# Chaetomium thermophilum CTHT_0043780 (Splicing factor srp2-like protein)

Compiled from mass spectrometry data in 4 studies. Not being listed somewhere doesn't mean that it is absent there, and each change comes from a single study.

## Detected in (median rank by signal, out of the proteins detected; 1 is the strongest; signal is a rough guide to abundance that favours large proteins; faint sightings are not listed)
cultured cells [no. 1700 of 5000 (1 study)]
mycelium [no. 1500 of 3700 (1 study)]

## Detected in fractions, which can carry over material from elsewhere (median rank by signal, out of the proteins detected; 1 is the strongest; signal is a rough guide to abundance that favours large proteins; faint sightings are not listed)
cultured cells, high-molecular-weight SEC fractions [no. 820 of 3000 (1 study)]

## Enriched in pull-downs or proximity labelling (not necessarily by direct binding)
anti-FLAG pull-downs from Chaetomium thermophilum membranes | SND3-TwinStrep/CCDC47-FLAG pull-down vs wild-type control pull-down | quantified only in SND3/CCDC47 IP (n=4)
ribosome-pellet fraction of anti-FLAG pull-downs from Chaetomium thermophilum membranes | SND3-TwinStrep/CCDC47-FLAG pull-down vs wild-type control pull-down, both in the ribosome-pellet fraction | quantified only in SND3/CCDC47 pellet (n=4)